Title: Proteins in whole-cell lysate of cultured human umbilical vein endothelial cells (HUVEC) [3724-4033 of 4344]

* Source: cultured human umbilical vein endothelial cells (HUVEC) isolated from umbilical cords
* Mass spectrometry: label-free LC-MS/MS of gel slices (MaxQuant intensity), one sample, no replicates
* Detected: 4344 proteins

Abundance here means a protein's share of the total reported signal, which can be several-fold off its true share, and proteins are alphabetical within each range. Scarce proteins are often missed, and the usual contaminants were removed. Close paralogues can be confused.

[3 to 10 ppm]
* ABL2 (Tyrosine-protein kinase ABL2)
* ACOT1/ACOT2 (Acyl-coenzyme A thioesterase 1)
* ALG11 (GDP-Man:Man(3)GlcNAc(2)-PP-Dol alpha-1,2-mannosyltransferase)
* ANG (Angiogenin)
* APIP (Methylthioribulose-1-phosphate dehydratase)
* ARHGEF12 (Rho guanine nucleotide exchange factor 12)
* ARSA (Arylsulfatase A)
* ATF3 (Cyclic AMP-dependent transcription factor ATF-3)
* ATF6 (Cyclic AMP-dependent transcription factor ATF-6 alpha)
* ATG101 (Autophagy-related protein 101)
* ATG4A (Cysteine protease ATG4A)
* ATG4B (Cysteine protease ATG4B)
* ATM (Serine-protein kinase ATM)
* ATP11A (Phospholipid-transporting ATPase IH)
* ATP11C (Phospholipid-transporting ATPase IG)
* B3GALT6 (Beta-1,3-galactosyltransferase 6)
* B4GALT1 (Beta-1,4-galactosyltransferase 1)
* B4GALT4 (Beta-1,4-galactosyltransferase 4)
* BLOC1S1 (Biogenesis of lysosome-related organelles complex 1 subunit 1)
* BMS1 (Ribosome biogenesis protein BMS1 homolog)
* BOLA3 (BolA-like protein 3)
* BORCS5 (BLOC-1-related complex subunit 5)
* BRK1 (Protein BRICK1)
* BTN2A1 (Butyrophilin subfamily 2 member A1)
* C1RL (Complement C1r subcomponent-like protein)
* C2CD5 (C2 domain-containing protein 5)
* CADM3 (Cell adhesion molecule 3)
* CAMSAP2 (Calmodulin-regulated spectrin-associated protein 2)
* CARD19 (Caspase recruitment domain-containing protein 19)
* CARD6 (Caspase recruitment domain-containing protein 6)
* CCPG1 (Cell cycle progression protein 1)
* CDH13 (Cadherin-13)
* CDKN2AIPNL (CDKN2AIP N-terminal-like protein)
* CERT1 (Ceramide transfer protein)
* CETP (Cholesteryl ester transfer protein)
* CFP (Properdin)
* CHEK2 (Serine/threonine-protein kinase Chk2)
* CHM (Rab proteins geranylgeranyltransferase component A 1)
* CHURC1 (Protein Churchill)
* CMSS1 (Protein CMSS1)
* CNOT2 (CCR4-NOT transcription complex subunit 2)
* COA6 (Cytochrome c oxidase assembly factor 6 homolog)
* COL1A1 (Collagen alpha-1(I) chain)
* COMMD5 (COMM domain-containing protein 5)
* COMMD7 (COMM domain-containing protein 7)
* COX11 (Cytochrome c oxidase assembly protein COX11, mitochondrial)
* CSNK1D/CSNK1E (Casein kinase I isoform delta)
* CSTF2T (Cleavage stimulation factor subunit 2 tau variant)
* CTSL (Procathepsin L)
* CUX1 (Homeobox protein cut-like 1)
* CWF19L1 (CWF19-like protein 1)
* CXCL6 (C-X-C motif chemokine 6)
* DAPK1 (Death-associated protein kinase 1)
* DCBLD2 (Discoidin, CUB and LCCL domain-containing protein 2)
* DHODH (Dihydroorotate dehydrogenase (quinone), mitochondrial)
* DHX33 (ATP-dependent RNA helicase DHX33)
* DHX57 (Putative ATP-dependent RNA helicase DHX57)
* DICER1 (Endoribonuclease Dicer)
* DOCK5 (Dedicator of cytokinesis protein 5)
* DYNLT3 (Dynein light chain Tctex-type 3)
* ELOA (Elongin-A)
* ENC1 (Ectoderm-neural cortex protein 1)
* ENDOD1 (Endonuclease domain-containing 1 protein)
* EPM2AIP1 (EPM2A-interacting protein 1)
* ESM1 (Endothelial cell-specific molecule 1)
* FBXO22 (F-box only protein 22)
* FKBP7 (Peptidyl-prolyl cis-trans isomerase FKBP7)
* FLAD1 (FAD synthase)
* FYTTD1 (UAP56-interacting factor)
* GATAD2A (Transcriptional repressor p66-alpha)
* GBA2 (Non-lysosomal glucosylceramidase)
* GCA (Grancalcin)
* GCSH (Glycine cleavage system H protein, mitochondrial)
* GID8 (Glucose-induced degradation protein 8 homolog)
* GINS3 (DNA replication complex GINS protein PSF3)
* GLA (Alpha-galactosidase A)
* GSTM1 (Glutathione S-transferase Mu 1)
* GSTZ1 (Maleylacetoacetate isomerase)
* GTF2A1 (Transcription initiation factor IIA subunit 1)
* GXYLT1 (Glucoside xylosyltransferase 1)
* HACL1 (2-hydroxyacyl-CoA lyase 1)
* HARS2 (Histidine--tRNA ligase, mitochondrial)
* HDAC7 (Histone deacetylase 7)
* HELZ2 (3'-5' exoribonuclease HELZ2)
* HGH1 (Protein HGH1 homolog)
* HINT2 (Adenosine 5'-monophosphoramidase HINT2)
* HTRA1 (Serine protease HTRA1)
* ISY1 (Pre-mRNA-splicing factor ISY1 homolog)
* ITPR3 (Inositol 1,4,5-trisphosphate-gated calcium channel ITPR3)
* JAK1 (Tyrosine-protein kinase JAK1)
* KCMF1 (E3 ubiquitin-protein ligase KCMF1)
* KIF23 (Kinesin-like protein KIF23)
* KIF3B (Kinesin-like protein KIF3B)
* KIFC1 (Kinesin-like protein KIFC1)
* KTI12 (Protein KTI12 homolog)
* LCP1 (Plastin-2)
* LRP1 (Prolow-density lipoprotein receptor-related protein 1)
* LTBP1 (Latent-transforming growth factor beta-binding protein 1)
* LYRM4 (LYR motif-containing protein 4)
* LYZ (Lysozyme C)
* MCRIP1 (Mapk-regulated corepressor-interacting protein 1)
* METTL13 (eEF1A lysine and N-terminal methyltransferase)
* METTL26 (Methyltransferase-like 26)
* MIF4GD (MIF4G domain-containing protein)
* MPDZ (Multiple PDZ domain protein)
* MPI (Mannose-6-phosphate isomerase)
* MPP1 (55 kDa erythrocyte membrane protein)
* MRC2 (C-type mannose receptor 2)
* MRFAP1 (MORF4 family-associated protein 1)
* MTM1 (Myotubularin)
* MYO1B (Unconventional myosin-Ib)
* NCOA2 (Nuclear receptor coactivator 2)
* NDC80 (Kinetochore protein NDC80 homolog)
* NDUFA5 (NADH dehydrogenase [ubiquinone] 1 alpha subcomplex subunit 5)
* NEK9 (Serine/threonine-protein kinase Nek9)
* NR2C2AP (Nuclear receptor 2C2-associated protein)
* NR4A1 (Nuclear receptor subfamily 4immunitygroup A member 1)
* NUDT9 (ADP-ribose pyrophosphatase, mitochondrial)
* P3H2 (Prolyl 3-hydroxylase 2)
* PANK4 (4'-phosphopantetheine phosphatase)
* PAPPA (Pappalysin-1)
* PARP12 (Protein mono-ADP-ribosyltransferase PARP12)
* PCDH1 (Protocadherin-1)
* PCDH10 (Protocadherin-10)
* PCK2 (Phosphoenolpyruvate carboxykinase [GTP], mitochondrial)
* PIBF1 (Progesterone-induced-blocking factor 1)
* PIEZO1 (Piezo-type mechanosensitive ion channel component 1)
* PIK3C3 (Phosphatidylinositol 3-kinase catalytic subunit type 3)
* PIP5K1A (Phosphatidylinositol 4-phosphate 5-kinase type-1 alpha)
* PLEKHJ1/DPY19L2P1/DPY19L2 (Pleckstrin homology domain-containing family J member 1)
* PNKD (Probable thioesterase PNKD)
* PNO1 (RNA-binding protein PNO1)
* PPAN (Suppressor of SWI4 1 homolog)
* PPIE (Peptidyl-prolyl cis-trans isomerase E)
* PPOX (Protoporphyrinogen oxidase)
* PPP6R1 (Serine/threonine-protein phosphatase 6 regulatory subunit 1)
* PRNP (Major prion protein)
* PRXL2B (Prostamide/prostaglandin F synthase)
* PSMG4 (Proteasome assembly chaperone 4)
* PTPRE (Receptor-type tyrosine-protein phosphatase epsilon)
* PTPRF (Receptor-type tyrosine-protein phosphatase F)
* PXDC1 (PX domain-containing protein 1)
* RAB6B (Ras-related protein Rab-6B)
* RABEP2 (Rab GTPase-binding effector protein 2)
* RBM42 (RNA-binding protein 42)
* RCOR1/RCOR3 (REST corepressor 1)
* RGPD5/RGPD8 (RANBP2-like and GRIP domain-containing protein 5/6)
* RHOT1 (Mitochondrial Rho GTPase 1)
* RIOK2 (Serine/threonine-protein kinase RIO2)
* RPL39P5/RPL39 (Putative ribosomal protein eL39-like 5)
* RPRD2 (Regulation of nuclear pre-mRNA domain-containing protein 2)
* SAMD4A (Protein Smaug homolog 1)
* SAMD9 (Sterile alpha motif domain-containing protein 9)
* SCRIB (Protein scribble homolog)
* SELENOO (Protein adenylyltransferase SelO, mitochondrial)
* SEPTIN5 (Septin-5)
* SLC12A7 (Solute carrier family 12 member 7)
* SLC30A9 (Proton-coupled zinc antiporter SLC30A9, mitochondrial)
* SLX9 (Ribosome biogenesis protein SLX9 homolog)
* SMYD5 (Protein-lysine N-trimethyltransferase SMYD5)
* SPC25 (Kinetochore protein Spc25)
* SRA1 (Steroid receptor RNA activator 1)
* SRGAP2 (SLIT-ROBO Rho GTPase-activating protein 2)
* ST6GAL1 (Beta-galactoside alpha-2,6-sialyltransferase 1)
* ST7/ST7L (Suppressor of tumorigenicity 7 protein)
* STARD13 (StAR-related lipid transfer protein 13)
* STRIP1/STRIP2 (Striatin-interacting protein 1)
* STX11 (Syntaxin-11)
* SUGP2 (SURP and G-patch domain-containing protein 2)
* TAB1 (TGF-beta-activated kinase 1 and MAP3K7-binding protein 1)
* TACC1 (Transforming acidic coiled-coil-containing protein 1)
* TACC2 (Transforming acidic coiled-coil-containing protein 2)
* TBC1D8B (TBC1 domain family member 8B)
* TBC1D9B (TBC1 domain family member 9B)
* TEX10 (Testis-expressed protein 10)
* TFIP11 (Tuftelin-interacting protein 11)
* TFPI (Tissue factor pathway inhibitor)
* TIMM10 (Mitochondrial import inner membrane translocase subunit Tim10)
* TIMM21 (Mitochondrial import inner membrane translocase subunit Tim21)
* TIMM22 (Mitochondrial import inner membrane translocase subunit Tim22)
* TIMP1 (Metalloproteinase inhibitor 1)
* TKFC (Triokinase/FMN cyclase)
* TNFAIP8 (Tumor necrosis factor alpha-induced protein 8)
* TPRKB (EKC/KEOPS complex subunit TPRKB)
* TRAPPC8 (Trafficking protein particle complex subunit 8)
* TSC22D1 (TSC22 domain family protein 1)
* TTC19 (Tetratricopeptide repeat protein 19, mitochondrial)
* TTC28 (Tetratricopeptide repeat protein 28)
* TWSG1 (Twisted gastrulation protein homolog 1)
* TXLNG (Gamma-taxilin)
* UACA (Uveal autoantigen with coiled-coil domains and ankyrin repeats)
* UBE2G1 (Ubiquitin-conjugating enzyme E2 G1)
* UBE2G2 (Ubiquitin-conjugating enzyme E2 G2)
* UBR7 (Putative E3 ubiquitin-protein ligase UBR7)
* UGCG (Ceramide glucosyltransferase)
* UPF2 (Regulator of nonsense transcripts 2)
* VCPIP1 (Deubiquitinating protein VCPIP1)
* VPS50 (Syndetin)
* WDR33 (pre-mRNA 3' end processing protein WDR33)
* WDR75 (WD repeat-containing protein 75)
* WIPI2 (WD repeat domain phosphoinositide-interacting protein 2)
* ZFYVE16 (Zinc finger FYVE domain-containing protein 16)
* ZMYND8 (MYND-type zinc finger-containing chromatin reader ZMYND8)
* ZNF428 (Zinc finger protein 428)
* ZNF622 (Cytoplasmic 60S subunit biogenesis factor ZNF622)
* ZNF706 (Zinc finger protein 706)
* ZZEF1 (Zinc finger ZZ-type and EF-hand domain-containing protein 1)

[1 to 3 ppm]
* ABCD1 (ATP-binding cassette sub-family D member 1)
* ACSF2 (Medium-chain acyl-CoA ligase ACSF2, mitochondrial)
* ACY1 (Aminoacylase-1)
* AGA (N(4)-(beta-N-acetylglucosaminyl)-L-asparaginase)
* AGTRAP (Type-1 angiotensin II receptor-associated protein)
* AKT3 (RAC-gamma serine/threonine-protein kinase)
* ALKBH5 (RNA demethylase ALKBH5)
* ANKHD1 (Ankyrin repeat and KH domain-containing protein 1)
* ASH2L (Set1/Ash2 histone methyltransferase complex subunit ASH2)
* BLOC1S3 (Biogenesis of lysosome-related organelles complex 1 subunit 3)
* C8orf33 (UPF0488 protein C8orf33)
* CDH1 (Cadherin-1)
* CEBPZOS (Protein CEBPZOS)
* CHAMP1 (Chromosome alignment-maintaining phosphoprotein 1)
* CHPF2 (Chondroitin sulfate glucuronyltransferase)
* CIP2A (Protein CIP2A)
* CLNS1A (Methylosome subunit pICln)
* CST3 (Cystatin-C)
* CWC22 (Pre-mRNA-splicing factor CWC22 homolog)
* DDA1 (DET1- and DDB1-associated protein 1)
* DDX10 (Probable ATP-dependent RNA helicase DDX10)
* DENND4C (DENN domain-containing protein 4C)
* DKK1 (Dickkopf-related protein 1)
* DLC1 (Rho GTPase-activating protein 7)
* DTNB (Dystrobrevin beta)
* EMC6 (ER membrane protein complex subunit 6)
* ENDOG (Endonuclease G, mitochondrial)
* ESAM (Endothelial cell-selective adhesion molecule)
* EXD2 (Exonuclease 3'-5' domain-containing protein 2)
* FAM120B (Constitutive coactivator of peroxisome proliferator-activated receptor gamma)
* FAS (Tumor necrosis factor receptor superfamily member 6)
* GATC (Glutamyl-tRNA(Gln) amidotransferase subunit C, mitochondrial)
* GLMN (Glomulin)
* GOLGA1 (Golgin subfamily A member 1)
* HDHD3 (Haloacid dehalogenase-like hydrolase domain-containing protein 3)
* HTRA2 (Serine protease HTRA2, mitochondrial)
* IFI35 (Interferon-induced 35 kDa protein)
* IKBKB (Inhibitor of nuclear factor kappa-B kinase subunit beta)
* ITSN2 (Intersectin-2)
* LCLAT1 (Lysocardiolipin acyltransferase 1)
* LDLR (Low-density lipoprotein receptor)
* LGALS8 (Galectin-8)
* LPXN (Leupaxin)
* LRRC41 (Leucine-rich repeat-containing protein 41)
* MCM3AP (Germinal-center associated nuclear protein)
* MCUB (Calcium uniporter regulatory subunit MCUb, mitochondrial)
* MED12 (Mediator of RNA polymerase II transcription subunit 12)
* MIB1 (E3 ubiquitin-protein ligase MIB1)
* MICAL3 ([F-actin]-monooxygenase MICAL3)
* MPG (DNA-3-methyladenine glycosylase)
* MRPL33 (Large ribosomal subunit protein bL33m)
* MRPS21 (Small ribosomal subunit protein bS21m)
* MRPS25 (Small ribosomal subunit protein mS25)
* MTCL1 (Microtubule cross-linking factor 1)
* MYO18A (Unconventional myosin-XVIIIa)
* MZT2A/MZT2B (Mitotic-spindle organizing protein 2A)
* NANP (N-acylneuraminate-9-phosphatase)
* NDUFAF3 (NADH dehydrogenase [ubiquinone] 1 alpha subcomplex assembly factor 3)
* NEDD4 (E3 ubiquitin-protein ligase NEDD4)
* NIPBL (Nipped-B-like protein)
* NLRP1 (NACHT, LRR and PYD domains-containing protein 1)
* PBRM1 (Protein polybromo-1)
* PCBD2 (Pterin-4-alpha-carbinolamine dehydratase 2)
* PEAK1 (Inactive tyrosine-protein kinase PEAK1)
* PI4KA (Phosphatidylinositol 4-kinase alpha)
* PLA2G15 (Lysosomal phospholipase A and acyltransferase)
* PLEKHM2 (Pleckstrin homology domain-containing family M member 2)
* PLGRKT (Plasminogen receptor (KT))
* POLR2D (DNA-directed RNA polymerase II subunit RPB4)
* POLR2J2/POLR2J/POLR2J3 (DNA-directed RNA polymerase II subunit RPB11-b1)
* POMP (Proteasome maturation protein)
* PREX1 (Phosphatidylinositol 3,4,5-trisphosphate-dependent Rac exchanger 1 protein)
* PUM2 (Pumilio homolog 2)
* PURB (Transcriptional regulator protein Pur-beta)
* PXMP4 (Peroxisomal membrane protein 4)
* RBM19 (Probable RNA-binding protein 19)
* RCAN1 (Calcipressin-1)
* RGS3 (Regulator of G-protein signaling 3)
* RPAP1 (RNA polymerase II-associated protein 1)
* RPS19BP1 (Active regulator of SIRT1)
* SCAF8 (SR-related and CTD-associated factor 8)
* SEL1L3 (Protein sel-1 homolog 3)
* SH3BGRL2 (SH3 domain-binding glutamic acid-rich-like protein 2)
* SHPK (Sedoheptulokinase)
* SHROOM3 (Protein Shroom3)
* SMG8 (Nonsense-mediated mRNA decay factor SMG8)
* SNRNP27 (U4/U6.U5 small nuclear ribonucleoprotein 27 kDa protein)
* SUPV3L1 (ATP-dependent RNA helicase SUPV3L1, mitochondrial)
* SURF6 (Surfeit locus protein 6)
* SYNRG (Synergin gamma)
* TCAF1 (TRPM8 channel-associated factor 1)
* THBS3 (Thrombospondin-3)
* TLE3 (Transducin-like enhancer protein 3)
* TMEM192 (Transmembrane protein 192)
* TMEM87A (Transmembrane protein 87A)
* TRIM33 (E3 ubiquitin-protein ligase TRIM33)
* TSC22D4 (TSC22 domain family protein 4)
* TTC13 (Tetratricopeptide repeat protein 13)
* TXNL4A (Thioredoxin-like protein 4A)
* UBTD1/UBTD2 (Ubiquitin domain-containing protein 1)
* USP24 (Ubiquitin carboxyl-terminal hydrolase 24)
* VMA12 (Vacuolar ATPase assembly protein VMA12)
* YIPF6 (Protein YIPF6)